== PG 18:1_22:3 ==

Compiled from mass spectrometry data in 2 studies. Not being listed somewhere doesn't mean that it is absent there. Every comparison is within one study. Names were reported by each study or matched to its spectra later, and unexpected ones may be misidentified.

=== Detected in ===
- liver (Mus musculus)	1 study
- liver tumor (Mus musculus)	1 study
- bone marrow-derived macrophages (Mus musculus)	1 study

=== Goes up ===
- bone marrow-derived macrophages from mice; LPS plus IFNγ vs untreated: 2.4× (n=4)